## Translation initiation factor IF-2 (infB) in Akkermansia muciniphila [B2UQQ3]

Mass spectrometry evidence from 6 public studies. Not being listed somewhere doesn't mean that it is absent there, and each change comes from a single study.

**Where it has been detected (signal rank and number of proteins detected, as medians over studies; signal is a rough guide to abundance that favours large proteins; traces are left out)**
- cultured cells  #140 of 1400 (4 studies, 39 to 300)
- feces (Mus musculus with Bacteroides caecimuris with Akkermansia muciniphila)  #2300 of 3900 (1 study)

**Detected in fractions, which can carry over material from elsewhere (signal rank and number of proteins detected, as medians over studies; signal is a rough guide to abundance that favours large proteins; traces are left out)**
- cultured cells, extracellular vesicles  #100 of 1200 (1 study)

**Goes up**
- added Akkermansia muciniphila vs Bacteroides caecimuris alone, in control mice — feces of gnotobiotic mice colonized with Bacteroides caecimuris — quantified only in wild type, +Akkermansia (n=6)
- added Akkermansia muciniphila vs Bacteroides caecimuris alone, in Hsp60-deleted mice — feces of gnotobiotic mice colonized with Bacteroides caecimuris — quantified only in Hsp60 deletion, +Akkermansia (n=6)

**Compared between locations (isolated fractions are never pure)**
- extracellular vesicles vs EV-free supernatant — secreted fractions of Akkermansia muciniphila culture medium — 3.7x higher (n=3)